Sar1 (small monomeric GTPase), Drosophila melanogaster

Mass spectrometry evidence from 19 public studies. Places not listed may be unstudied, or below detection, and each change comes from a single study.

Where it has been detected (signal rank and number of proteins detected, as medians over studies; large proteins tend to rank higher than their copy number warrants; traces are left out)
- prepupa  no. 440 of 6900 (1 study)
- S2R+ cells  no. 370 of 4200 (1 study)
- larva  no. 420 of 5100 (2 studies, 280 to 560)
- testis  no. 460 of 5700 (1 study)
- midgut  no. 260 of 1400 (3 studies, 240 to 450)
- male accessory gland  no. 310 of 1500 (1 study)
- flight muscle  no. 410 of 2200 (1 study)
- whole body  no. 490 of 3100 (3 studies, 110 to 1100)
- embryo  no. 360 of 1600 (1 study)
- head  no. 710 of 5300 (3 studies, 490 to 770)
- trachea  no. 320 of 700 (1 study)
- female reproductive tract  no. 550 of 1700 (1 study)
- S2 cells (Drosophila melanogaster with Cricket paralysis virus)  no. 550 of 1400 (1 study)
- S2 cells  no. 570 of 1400 (1 study)

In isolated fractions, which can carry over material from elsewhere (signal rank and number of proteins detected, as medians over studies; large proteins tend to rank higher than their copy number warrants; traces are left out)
- L2-4 cells, membranes  no. 170 of 3900 (1 study)
- L2-4 cells, soluble nuclear extract  no. 250 of 3800 (1 study)
- L2-4 cells, final pellet  no. 270 of 3300 (1 study)
- S2 cells, lipid droplets  no. 350 of 4100 (1 study)
- L2-4 cells, chromatin  no. 330 of 3400 (1 study)
- L2-4 cells, cytoplasm  no. 380 of 3300 (1 study)

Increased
- indirect flight muscles of adult Drosophila melanogaster; salm knockdown vs wild type: 1.5x (n=2)

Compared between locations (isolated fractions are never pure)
- Drosophila melanogaster; jump muscle vs flight muscle: 1.3x lower (n=2)